Title: Macaca fascicularis PRKACB – cAMP-dependent protein kinase

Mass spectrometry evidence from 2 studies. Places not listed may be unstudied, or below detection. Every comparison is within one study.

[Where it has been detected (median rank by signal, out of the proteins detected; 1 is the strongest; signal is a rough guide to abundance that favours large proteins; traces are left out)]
- cerebral cortex — #570 of 5300 (1 study)
- spinal cord — #910 of 5200 (1 study)
- liver — #2600 of 4300 (1 study)